**CYC1, Cytochrome c1 in Sus scrofa**

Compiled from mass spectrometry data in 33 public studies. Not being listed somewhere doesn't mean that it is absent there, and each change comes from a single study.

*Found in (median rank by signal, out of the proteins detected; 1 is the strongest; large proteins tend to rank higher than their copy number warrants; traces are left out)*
* heart; #87 of 2400 (1 study)
* heart left ventricle; #110 of 2400 (2 studies, 94 to 120)
* longissimus dorsi muscle; #230 of 5100 (1 study)
* sperm; #180 of 1700 (1 study)
* IPEC-J2 cells (Sus scrofa with Salmonella enterica); #210 of 2100 (1 study)
* caudate nucleus; #330 of 5100 (1 study)
* anterior pituitary cells; #400 of 6400 (1 study)
* cerebral cortex; #350 of 4600 (1 study)
* ileum; #300 of 3300 (1 study)
* oocytes; #220 of 1700 (1 study)
* IPEC-J2 cells; #240 of 2000 (1 study)
* duodenum; #320 of 3500 (1 study)
* heart; #240 of 1400 (1 study)
* vocal fold; #260 of 1600 (1 study)
* cecum; #400 of 3500 (1 study)
* pancreatic ductal organoids; #620 of 8300 (1 study)
* jejunum; #420 of 3500 (1 study)
* liver; #480 of 3700 (2 studies, 330 to 630)
* glomerulus; #310 of 1400 (1 study)
* skeletal muscle; #380 of 1900 (2 studies, 210 to 550)
* proximal colon; #540 of 3500 (1 study)
* sperm; #440 of 1800 (1 study)
* kidney; #670 of 3300 (1 study)
* pancreas; #950 of 6500 (2 studies, 940 to 960)
* stomach pylorus; #660 of 3000 (1 study)
* stomach fundus; #600 of 2400 (1 study)
* granulosa cells; #720 of 3100 (1 study)
* fermented sausage (Sus scrofa with Lactococcus lactis); #570 of 1900 (1 study)
* lung lower lobe; #830 of 3200 (1 study)
* lung upper lobe; #820 of 2900 (1 study)
* distal colon; #900 of 3200 (1 study)
* lung; #1200 of 4600 (1 study)
* endometrium; #1300 of 5100 (1 study)
* lung; #1400 of 4200 (2 studies, 1300 to 1500)
* airway leukocytes; #1100 of 2400 (1 study)
* breast; #1000 of 2200 (1 study)
* jejunum; #830 of 1300 (1 study)
* peripheral blood mononuclear cells; #1200 of 2800 (1 study)
* jejunum (Sus scrofa domesticus with Porcine epidemic diarrhea virus); #860 of 1300 (1 study)
* pituitary gland; #2800 of 6400 (1 study)

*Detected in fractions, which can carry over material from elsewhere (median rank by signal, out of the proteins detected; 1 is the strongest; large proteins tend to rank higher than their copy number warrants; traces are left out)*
* gastric parietal cells, stimulation-associated vesicles; #160 of 2400 (1 study)
* gastric parietal cells, tubulovesicles; #180 of 2400 (1 study)

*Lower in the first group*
* longissimus dorsi muscle of small-body Lijiang pigs | 6 months vs 0 months old, small-body Lijiang pigs | 1.7× (n=3)